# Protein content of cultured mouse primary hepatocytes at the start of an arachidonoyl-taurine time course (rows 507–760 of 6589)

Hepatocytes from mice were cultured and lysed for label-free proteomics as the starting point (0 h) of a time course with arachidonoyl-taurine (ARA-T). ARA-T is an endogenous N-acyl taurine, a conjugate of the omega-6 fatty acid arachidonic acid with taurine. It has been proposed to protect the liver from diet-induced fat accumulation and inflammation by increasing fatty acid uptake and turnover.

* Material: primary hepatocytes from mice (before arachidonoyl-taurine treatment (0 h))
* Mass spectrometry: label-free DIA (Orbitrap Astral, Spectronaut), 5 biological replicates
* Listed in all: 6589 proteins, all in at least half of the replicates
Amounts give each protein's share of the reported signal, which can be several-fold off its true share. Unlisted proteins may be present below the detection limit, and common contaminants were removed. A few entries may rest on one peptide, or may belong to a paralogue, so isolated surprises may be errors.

| Rank | Gene | Accession | Description | Amount (%) |
| --- | --- | --- | --- | --- |
| 507 | Steap4 | Q923B6 | Metalloreductase STEAP4 | 0.033 |
| 508 | Rpl26 | P61255 | Large ribosomal subunit protein uL24 | 0.033 |
| 509 | Eci2 | Q9WUR2 | Enoyl-CoA delta isomerase 2 | 0.033 |
| 510 | Mpc1 | P63030 | Mitochondrial pyruvate carrier 1 | 0.033 |
| 511 | Abcb11 | Q9QY30 | Bile salt export pump | 0.033 |
| 512 | Isg15 | Q64339 | Ubiquitin-like protein ISG15 | 0.033 |
| 513 | Apoc1 | P34928 | Apolipoprotein C-I | 0.033 |
| 514 | Cyp2c70 | Q91W64 | Cytochrome P450 2C70 | 0.033 |
| 515 | Coq8a | Q60936 | Atypical kinase COQ8A, mitochondrial | 0.033 |
| 516 | Saa2 | P05367 | Serum amyloid A-2 protein | 0.033 |
| 517 | Ces2c | Q91WG0 | Acylcarnitine hydrolase | 0.033 |
| 518 | Igtp | Q9DCE9 | Immunity-related GTPase family M protein 3 | 0.032 |
| 519 | Aadat | Q9WVM8 | Kynurenine/alpha-aminoadipate aminotransferase, mitochondrial | 0.032 |
| 520 | Cald1 | E9QA16 | Caldesmon 1 | 0.032 |
| 521 | Rpl10a | P53026 | Large ribosomal subunit protein uL1 | 0.032 |
| 522 | Rpl7 | P14148 | Large ribosomal subunit protein uL30 | 0.032 |
| 523 | Rsad2 | Q8CBB9 | S-adenosylmethionine-dependent nucleotide dehydratase RSAD2 | 0.032 |
| 524 | Ostc | Q78XF5 | Oligosaccharyltransferase complex subunit OSTC | 0.032 |
| 525 | Mavs | Q8VCF0 | Mitochondrial antiviral-signaling protein | 0.032 |
| 526 | Irgm1 | Q60766 | Immunity-related GTPase family M protein 1 | 0.032 |
| 527 | Ociad1 | Q9CRD0 | OCIA domain-containing protein 1 | 0.032 |
| 528 | Pdzk1 | Q9JIL4 | Na(+)/H(+) exchange regulatory cofactor NHE-RF3 | 0.032 |
| 529 | Cyp2d22 | Q9JKY7 | Cytochrome P450 | 0.032 |
| 530 | Tardbp | Q921F2 | TAR DNA-binding protein 43 | 0.031 |
| 531 | Rpl31 | P62900 | Large ribosomal subunit protein eL31 | 0.031 |
| 532 | Zzef1 | Q5SSH7 | Zinc finger ZZ-type and EF-hand domain-containing protein 1 | 0.031 |
| 533 | Vwa8 | Q8CC88 | von Willebrand factor A domain-containing protein 8 | 0.031 |
| 534 | Akr7a2 | Q8CG76 | Aflatoxin B1 aldehyde reductase member 2 | 0.031 |
| 535 | Ppa2 | Q91VM9 | Inorganic pyrophosphatase 2, mitochondrial | 0.031 |
| 536 | Rps3a | P97351 | Small ribosomal subunit protein eS1 | 0.031 |
| 537 | Mix23 | Q8R3Q6 | Protein MIX23 | 0.031 |
| 538 | H6pd | Q8CFX1 | GDH/6PGL endoplasmic bifunctional protein | 0.031 |
| 539 | Abhd14b | Q8VCR7 | Putative protein-lysine deacylase ABHD14B | 0.031 |
| 540 | Rap1a | P62835 | Ras-related protein Rap-1A | 0.03 |
| 541 | Mogs | Q80UM7 | Mannosyl-oligosaccharide glucosidase | 0.03 |
| 542 | Rps12 | P63323 | Small ribosomal subunit protein eS12 | 0.03 |
| 543 | Fam136a | Q9CR98 | Protein FAM136A | 0.03 |
| 544 | Rps8 | P62242 | Small ribosomal subunit protein eS8 | 0.03 |
| 545 | Tmem256 | Q5F285 | Transmembrane protein 256 | 0.03 |
| 546 | Tapbp | Q9R233 | Tapasin | 0.029 |
| 547 | Ndufa12 | Q7TMF3 | NADH dehydrogenase [ubiquinone] 1 alpha subcomplex subunit 12 | 0.029 |
| 548 | Tpi1 | P17751 | Triosephosphate isomerase | 0.029 |
| 549 | Anxa6 | P14824 | Annexin A6 | 0.029 |
| 550 | Ndufb2 | Q9CPU2 | NADH dehydrogenase [ubiquinone] 1 beta subcomplex subunit 2, mitochondrial | 0.029 |
| 551 | Rps14 | P62264 | Small ribosomal subunit protein uS11 | 0.029 |
| 552 | Lcn2 | P11672 | Neutrophil gelatinase-associated lipocalin | 0.029 |
| 553 | Rps19 | Q9CZX8 | Small ribosomal subunit protein eS19 | 0.029 |
| 554 | Pcbp2 | Q61990 | Poly(rC)-binding protein 2 | 0.029 |
| 555 | U2af2 | P26369 | Splicing factor U2AF 65 kDa subunit | 0.028 |
| 556 | Acbd5 | Q5XG73 | Acyl-CoA-binding domain-containing protein 5 | 0.028 |
| 557 | Glul | P15105 | Glutamine synthetase | 0.028 |
| 558 | Eef1b | O70251 | Elongation factor 1-beta | 0.028 |
| 559 | Rac1 | P63001 | Ras-related C3 botulinum toxin substrate 1 | 0.028 |
| 560 | Chchd2 | Q9D1L0 | Coiled-coil-helix-coiled-coil-helix domain-containing protein 2 | 0.028 |
| 561 | Rps2 | P25444 | Small ribosomal subunit protein uS5 | 0.028 |
| 562 | Lypla1 | P97823 | Acyl-protein thioesterase 1 | 0.028 |
| 563 | Icam1 | P13597 | Intercellular adhesion molecule 1 | 0.028 |
| 564 | Cenpv | Q9CXS4 | Centromere protein V | 0.028 |
| 565 | Cox6a1 | P43024 | Cytochrome c oxidase subunit 6A1, mitochondrial | 0.028 |
| 566 | Iigp1 | Q9QZ85 | Interferon-inducible GTPase 1 | 0.027 |
| 567 | Rps18 | P62270 | Small ribosomal subunit protein uS13 | 0.027 |
| 568 | Gm2a | Q60648 | Ganglioside GM2 activator | 0.027 |
| 569 | C3 | P01027 | Complement C3 | 0.027 |
| 570 | Clpp | O88696 | ATP-dependent Clp protease proteolytic subunit, mitochondrial | 0.027 |
| 571 | Tubb4b | P68372 | Tubulin beta-4B chain | 0.027 |
| 572 | Stoml2 | Q99JB2 | Stomatin-like protein 2, mitochondrial | 0.027 |
| 573 | Hnrnpa1 | P49312 | Heterogeneous nuclear ribonucleoprotein A1 | 0.027 |
| 574 | Rpl17 | Q9CPR4 | Large ribosomal subunit protein uL22 | 0.027 |
| 575 | Srsf7 | Q8BL97 | Serine/arginine-rich splicing factor 7 | 0.027 |
| 576 | Iqgap2 | Q3UQ44 | Ras GTPase-activating-like protein IQGAP2 | 0.027 |
| 577 | Rdh11 | Q9QYF1 | Retinol dehydrogenase 11 | 0.026 |
| 578 | Acadsb | Q9DBL1 | Short/branched chain specific acyl-CoA dehydrogenase, mitochondrial | 0.026 |
| 579 | Mug1 | P28665 | Murinoglobulin-1 | 0.026 |
| 580 | Uqcr10 | Q8R1I1 | Cytochrome b-c1 complex subunit 9 | 0.026 |
| 581 | Rpl30 | P62889 | Large ribosomal subunit protein eL30 | 0.026 |
| 582 | Asgr1 | P34927 | Asialoglycoprotein receptor 1 | 0.026 |
| 583 | Ppif | Q99KR7 | Peptidyl-prolyl cis-trans isomerase F, mitochondrial | 0.026 |
| 584 | Bst2 | Q8R2Q8 | Bone marrow stromal antigen 2 | 0.026 |
| 585 | Hnrnpc | Q9Z204 | Heterogeneous nuclear ribonucleoproteins C1/C2 | 0.026 |
| 586 | Rpl5 | P47962 | Large ribosomal subunit protein uL18 | 0.026 |
| 587 | Slc37a4 | Q9D1F9 | Solute carrier family 37 (Glucose-6-phosphate transporter), member 4 | 0.026 |
| 588 | Ddx39b | Q9Z1N5 | Spliceosome RNA helicase Ddx39b | 0.026 |
| 589 | Npc2 | Q9Z0J0 | NPC intracellular cholesterol transporter 2 | 0.026 |
| 590 | Rpl27a | P14115 | Large ribosomal subunit protein uL15 | 0.025 |
| 591 | Aqp9 | Q9JJJ3 | Aquaporin-9 | 0.025 |
| 592 | Pdhx | Q8BKZ9 | Pyruvate dehydrogenase protein X component, mitochondrial | 0.025 |
| 593 | Qdpr | Q8BVI4 | Dihydropteridine reductase | 0.025 |
| 594 | Grhpr | Q91Z53 | Glyoxylate reductase/hydroxypyruvate reductase | 0.025 |
| 595 | Rps3 | P62908 | Small ribosomal subunit protein uS3 | 0.025 |
| 596 | Flnb | Q80X90 | Filamin-B | 0.025 |
| 597 | Lmnb1 | P14733 | Lamin-B1 | 0.025 |
| 598 | Erh | P84089 | Enhancer of rudimentary homolog | 0.025 |
| 599 | Hp | Q61646 | Haptoglobin | 0.025 |
| 600 | Mecr | Q9DCS3 | Enoyl-[acyl-carrier-protein] reductase, mitochondrial | 0.025 |
| 601 | Sqor | Q9R112 | Sulfide:quinone oxidoreductase, mitochondrial | 0.025 |
| 602 | Eef1d | P57776 | Elongation factor 1-delta | 0.025 |
| 603 | Nucb1 | Q02819 | Nucleobindin-1 | 0.025 |
| 604 | Hsdl2 | Q2TPA8 | Hydroxysteroid dehydrogenase-like protein 2 | 0.025 |
| 605 | Mbl2 | P41317 | Mannose-binding protein C | 0.025 |
| 606 | Samm50 | Q8BGH2 | Sorting and assembly machinery component 50 homolog | 0.025 |
| 607 | Hsd17b13 | Q8VCR2 | 17-beta-hydroxysteroid dehydrogenase 13 | 0.025 |
| 608 | Entpd5 | Q9WUZ9 | Ectonucleoside triphosphate diphosphohydrolase 5 | 0.025 |
| 609 | Nomo1 | Q6GQT9 | BOS complex subunit NOMO1 | 0.025 |
| 610 | Pon3 | Q62087 | Serum paraoxonase/lactonase 3 | 0.025 |
| 611 | Rbmxl1 | Q91VM5 | RNA binding motif protein, X-linked-like-1 | 0.025 |
| 612 | Tfam | P40630 | Transcription factor A, mitochondrial | 0.025 |
| 613 | Rps23 | P62267 | Small ribosomal subunit protein uS12 | 0.025 |
| 614 | Slc22a27 | Q76M72 | Solute carrier family 22 member 27 | 0.025 |
| 615 | Cfl1 | P18760 | Cofilin-1 | 0.025 |
| 616 | Mlec | Q6ZQI3 | Malectin | 0.024 |
| 617 | Ap2b1 | Q9DBG3 | AP-2 complex subunit beta | 0.024 |
| 618 | Txnrd2 | Q9JLT4 | Thioredoxin reductase 2, mitochondrial | 0.024 |
| 619 | Acad9 | Q8JZN5 | Complex I assembly factor ACAD9, mitochondrial | 0.024 |
| 620 | Apoa4 | P06728 | Apolipoprotein A-IV | 0.024 |
| 621 | Hpd | P49429 | 4-hydroxyphenylpyruvate dioxygenase | 0.024 |
| 622 | Mlycd | Q99J39 | Malonyl-CoA decarboxylase, mitochondrial | 0.024 |
| 623 | Vtn | P29788 | Vitronectin | 0.024 |
| 624 | Nat8f1 | Q9JIZ0 | N-acetyltransferase 8F1 | 0.024 |
| 625 | Prodh2 | Q8VCZ9 | Hydroxyproline dehydrogenase | 0.024 |
| 626 | Tra2b | P62996 | Transformer-2 protein homolog beta | 0.024 |
| 627 | Gnb2 | P62880 | Guanine nucleotide-binding protein G(I)/G(S)/G(T) subunit beta-2 | 0.024 |
| 628 | Rpl23 | P62830 | Large ribosomal subunit protein uL14 | 0.024 |
| 629 | Capza1 | P47753 | F-actin-capping protein subunit alpha-1 | 0.024 |
| 630 | Gfer | P56213 | FAD-linked sulfhydryl oxidase ALR | 0.024 |
| 631 | Mat1a | Q91X83 | S-adenosylmethionine synthase isoform type-1 | 0.024 |
| 632 | Trex1 | Q91XB0 | Three-prime repair exonuclease 1 | 0.024 |
| 633 | Dnajb11 | Q99KV1 | DnaJ homolog subfamily B member 11 | 0.023 |
| 634 | Cyp2c50 | Q91X77 | Cytochrome P450 2C50 | 0.023 |
| 635 | Sptbn1 | Q62261 | Spectrin beta chain, non-erythrocytic 1 | 0.023 |
| 636 | Stt3a | P46978 | Dolichyl-diphosphooligosaccharide--protein glycosyltransferase subunit STT3A | 0.023 |
| 637 | Mtdh | Q80WJ7 | Protein LYRIC | 0.023 |
| 638 | Plec | Q9QXS1 | Plectin | 0.023 |
| 639 | Hpx | Q91X72 | Hemopexin | 0.023 |
| 640 | L2hgdh | Q91YP0 | L-2-hydroxyglutarate dehydrogenase, mitochondrial | 0.023 |
| 641 | Apool | Q78IK4 | MICOS complex subunit Mic27 | 0.023 |
| 642 | Nherf1 | P70441 | Na(+)/H(+) exchange regulatory cofactor NHE-RF1 | 0.023 |
| 643 | Calu | O35887 | Calumenin | 0.023 |
| 644 | Timm9 | Q9WV98 | Mitochondrial import inner membrane translocase subunit Tim9 | 0.022 |
| 645 | Ybx1 | P62960 | Y-box-binding protein 1 | 0.022 |
| 646 | Rpl14 | Q9CR57 | Large ribosomal subunit protein eL14 | 0.022 |
| 647 | Rdh9 | Q8K5C8 | Cis-retinol/androgen dehydrogenase type 3 | 0.022 |
| 648 | Pxmp2 | P42925 | Peroxisomal membrane protein 2 | 0.022 |
| 649 | Fbl | P35550 | rRNA 2'-O-methyltransferase fibrillarin | 0.022 |
| 650 | Alcam | Q61490 | CD166 antigen | 0.022 |
| 651 | Pgk1 | P09411 | Phosphoglycerate kinase 1 | 0.022 |
| 652 | Dhx9 | O70133 | ATP-dependent RNA helicase A | 0.022 |
| 653 | Ndufa9 | Q9DC69 | NADH dehydrogenase [ubiquinone] 1 alpha subcomplex subunit 9, mitochondrial | 0.022 |
| 654 | Rps27l | Q6ZWY3 | Small ribosomal subunit protein eS27-like | 0.022 |
| 655 | Glod4 | Q9CPV4 | Glyoxalase domain-containing protein 4 | 0.022 |
| 656 | Synj2bp | Q9D6K5 | Synaptojanin-2-binding protein | 0.022 |
| 657 | Rmdn1 | Q9DCV4 | Regulator of microtubule dynamics protein 1 | 0.022 |
| 658 | Ttr | P07309 | Transthyretin | 0.022 |
| 659 | Rab5c | P35278 | Ras-related protein Rab-5C | 0.022 |
| 660 | Rpl38 | Q9JJI8 | Large ribosomal subunit protein eL38 | 0.022 |
| 661 | Dhtkd1 | A2ATU0 | 2-oxoadipate dehydrogenase complex component E1 | 0.021 |
| 662 | Rps6 | P62754 | Small ribosomal subunit protein eS6 | 0.021 |
| 663 | Atp1b3 | P97370 | Sodium/potassium-transporting ATPase subunit beta-3 | 0.021 |
| 664 | Mybbp1a | Q7TPV4 | Myb-binding protein 1A | 0.021 |
| 665 | Srsf1 | Q6PDM2 | Serine/arginine-rich splicing factor 1 | 0.021 |
| 666 | Gpd2 | Q64521 | Glycerol-3-phosphate dehydrogenase, mitochondrial | 0.021 |
| 667 | Matr3 | Q8K310 | Matrin-3 | 0.021 |
| 668 | Txndc5 | Q91W90 | Thioredoxin domain-containing protein 5 | 0.021 |
| 669 | Iars2 | Q8BIJ6 | Isoleucine--tRNA ligase, mitochondrial | 0.021 |
| 670 | Slco1b2 | Q9JJL3 | Solute carrier organic anion transporter family member 1B2 | 0.021 |
| 671 | Rpl22 | P67984 | Large ribosomal subunit protein eL22 | 0.021 |
| 672 | Hsd17b6 | Q9R092 | 17-beta-hydroxysteroid dehydrogenase type 6 | 0.021 |
| 673 | Nop56 | Q9D6Z1 | Nucleolar protein 56 | 0.021 |
| 674 | Gaa | P70699 | Lysosomal alpha-glucosidase | 0.021 |
| 675 | Slc22a26 | Q91WJ2 | Solute carrier family 22 (organic cation transporter), member 26 | 0.021 |
| 676 | Afg2a | Q3UMC0 | ATPase family gene 2 protein homolog A | 0.021 |
| 677 | Ddx3x | Q62167 | ATP-dependent RNA helicase DDX3X | 0.021 |
| 678 | Mal2 | Q8BI08 | Protein MAL2 | 0.021 |
| 679 | Rps4x | P62702 | Small ribosomal subunit protein eS4 | 0.021 |
| 680 | Inmt | P40936 | Indolethylamine N-methyltransferase | 0.021 |
| 681 | Cbr4 | Q91VT4 | 3-oxoacyl-[acyl-carrier-protein] reductase | 0.021 |
| 682 | Dglucy | Q8BH86 | D-glutamate cyclase, mitochondrial | 0.021 |
| 683 | Lima1 | Q9ERG0 | LIM domain and actin-binding protein 1 | 0.021 |
| 684 | Atad3a | Q925I1 | ATPase family AAA domain-containing protein 3A | 0.021 |
| 685 | Glyctk | Q8QZY2 | Glycerate kinase | 0.021 |
| 686 | Erp29 | P57759 | Endoplasmic reticulum resident protein 29 | 0.02 |
| 687 | Sptbn2 | Q68FG2 | Spectrin beta chain | 0.02 |
| 688 | Prdx6 | O08709 | Peroxiredoxin-6 | 0.02 |
| 689 | Mt2 | P02798 | Metallothionein-2 | 0.02 |
| 690 | Rps13 | P62301 | Small ribosomal subunit protein uS15 | 0.02 |
| 691 | Cpq | Q9WVJ3 | Carboxypeptidase Q | 0.02 |
| 692 | Rab10 | P61027 | Ras-related protein Rab-10 | 0.02 |
| 693 | Plscr1 | Q9JJ00 | Phospholipid scramblase 1 | 0.02 |
| 694 | Pmpcb | Q9CXT8 | Mitochondrial-processing peptidase subunit beta | 0.02 |
| 695 | Creg1 | O88668 | Protein CREG1 | 0.02 |
| 696 | Serpina1d | Q00897 | Alpha-1-antitrypsin 1-4 | 0.02 |
| 697 | Acnat2 | Q8BGG9 | Acyl-coenzyme A amino acid N-acyltransferase 2 | 0.02 |
| 698 | Sts | P50427 | Steryl-sulfatase | 0.02 |
| 699 | Man2a1 | P27046 | Alpha-mannosidase 2 | 0.02 |
| 700 | Khsrp | Q3U0V1 | Far upstream element-binding protein 2 | 0.02 |
| 701 | Aldh1a1 | P24549 | Aldehyde dehydrogenase 1A1 | 0.02 |
| 702 | Cyp2b23 | E9Q593 | Cytochrome P450 | 0.02 |
| 703 | Amt | Q8CFA2 | Aminomethyltransferase, mitochondrial | 0.02 |
| 704 | H1-2 | P15864 | Histone H1.2 | 0.02 |
| 705 | Tmem30a | Q8VEK0 | Cell cycle control protein 50A | 0.02 |
| 706 | Cept1 | Q8BGS7 | Choline/ethanolaminephosphotransferase 1 | 0.02 |
| 707 | Cct2 | P80314 | T-complex protein 1 subunit beta | 0.02 |
| 708 | Oxsm | Q9D404 | 3-oxoacyl-[acyl-carrier-protein] synthase, mitochondrial | 0.019 |
| 709 | Erap1 | Q9EQH2 | Endoplasmic reticulum aminopeptidase 1 | 0.019 |
| 710 | Rmdn2 | Q8BSE0 | Regulator of microtubule dynamics protein 2 | 0.019 |
| 711 | Ndufb6 | Q3UIU2 | NADH dehydrogenase [ubiquinone] 1 beta subcomplex subunit 6 | 0.019 |
| 712 | Apoo | Q9DCZ4 | MICOS complex subunit Mic26 | 0.019 |
| 713 | Trim28 | Q62318 | Transcription intermediary factor 1-beta | 0.019 |
| 714 | Ctsh | P49935 | Pro-cathepsin H | 0.019 |
| 715 | Clu | Q06890 | Clusterin | 0.019 |
| 716 | Ifitm3 | Q9CQW9 | Interferon-induced transmembrane protein 3 | 0.019 |
| 717 | Ftcd | Q91XD4 | Formimidoyltransferase-cyclodeaminase | 0.019 |
| 718 | Acss3 | Q14DH7 | Acyl-CoA synthetase short-chain family member 3, mitochondrial | 0.019 |
| 719 | Ndufs7 | Q9DC70 | NADH dehydrogenase [ubiquinone] iron-sulfur protein 7, mitochondrial | 0.019 |
| 720 | Cisd2 | Q9CQB5 | CDGSH iron-sulfur domain-containing protein 2 | 0.019 |
| 721 | Cyp4v2 | Q9DBW0 | Cytochrome P450 4V2 | 0.019 |
| 722 | Snrpd2 | P62317 | Small nuclear ribonucleoprotein Sm D2 | 0.019 |
| 723 | Nat8f2 | Q8CHQ9 | N-acetyltransferase family 8 member 2 | 0.019 |
| 724 | Atp6v0d1 | P51863 | V-type proton ATPase subunit d 1 | 0.019 |
| 725 | Prpf19 | Q99KP6 | Pre-mRNA-processing factor 19 | 0.019 |
| 726 | Timm8b | P62077 | Mitochondrial import inner membrane translocase subunit Tim8 B | 0.019 |
| 727 | Khdrbs1 | Q60749 | KH domain-containing, RNA-binding, signal transduction-associated protein 1 | 0.019 |
| 728 | Cxadr | P97792 | Coxsackievirus and adenovirus receptor homolog | 0.019 |
| 729 | H2-Q4 | Q8HWB2 | Histocompatibility 2, Q region locus 4 | 0.019 |
| 730 | Fahd2a | Q3TC72 | Oxaloacetate tautomerase Fahd2a, mitochondrial | 0.019 |
| 731 | Myh10 | Q61879 | Myosin-10 | 0.019 |
| 732 | Idh3b | Q91VA7 | Isocitrate dehydrogenase [NAD] subunit, mitochondrial | 0.019 |
| 733 | Asl | Q91YI0 | Argininosuccinate lyase | 0.019 |
| 734 | Mcee | Q9D1I5 | Methylmalonyl-CoA epimerase, mitochondrial | 0.019 |
| 735 | Sfxn2 | Q925N2 | Sideroflexin-2 | 0.018 |
| 736 | Cttn | Q60598 | Src substrate cortactin | 0.018 |
| 737 | Apol9b | Q8C7I4 | Apolipoprotein L 9b | 0.018 |
| 738 | Psma1 | Q9R1P4 | Proteasome subunit alpha type-1 | 0.018 |
| 739 | Sec61a1 | P61620 | Protein transport protein Sec61 subunit alpha isoform 1 | 0.018 |
| 740 | Rdh16f2 | Q8K3M1 | Cis-retinol/3alpha hydroxysterol short-chain dehydrogenase-like protein | 0.018 |
| 741 | Abhd11 | Q8K4F5 | sn-1-specific diacylglycerol lipase ABHD11 | 0.018 |
| 742 | Egfr | Q01279 | Epidermal growth factor receptor | 0.018 |
| 743 | Sorbs2 | Q3UTJ2 | Sorbin and SH3 domain-containing protein 2 | 0.018 |
| 744 | Rps28 | P62858 | Small ribosomal subunit protein eS28 | 0.018 |
| 745 | Srsf2 | Q62093 | Serine/arginine-rich splicing factor 2 | 0.018 |
| 746 | Sec61g | P60060 | Protein transport protein Sec61 subunit gamma | 0.018 |
| 747 | Rpl9 | P51410 | Large ribosomal subunit protein uL6 | 0.018 |
| 748 | Tgm2 | P21981 | Protein-glutamine gamma-glutamyltransferase 2 | 0.018 |
| 749 | Tor1aip1 | Q921T2 | Torsin-1A-interacting protein 1 | 0.018 |
| 750 | Ndufv3 | Q8BK30 | NADH dehydrogenase [ubiquinone] flavoprotein 3, mitochondrial | 0.018 |
| 751 | Atp11c | Q9QZW0 | Phospholipid-transporting ATPase 11C | 0.018 |
| 752 | Adh5 | P28474 | Alcohol dehydrogenase class-3 | 0.018 |
| 753 | Pex14 | Q9R0A0 | Peroxisomal membrane protein PEX14 | 0.018 |
| 754 | Nfu1 | Q9QZ23 | NFU1 iron-sulfur cluster scaffold homolog, mitochondrial | 0.018 |
| 755 | Rpl3 | P27659 | Large ribosomal subunit protein uL3 | 0.018 |
| 756 | Acot2 | Q9QYR9 | Acyl-coenzyme A thioesterase 2, mitochondrial | 0.018 |
| 757 | Sdhc | Q9CZB0 | Succinate dehydrogenase cytochrome b560 subunit, mitochondrial | 0.018 |
| 758 | Eftud2 | O08810 | 116 kDa U5 small nuclear ribonucleoprotein component | 0.018 |
| 759 | Coq3 | Q8BMS4 | Ubiquinone biosynthesis O-methyltransferase, mitochondrial | 0.018 |
| 760 | Septin7 | O55131 | Septin-7 | 0.018 |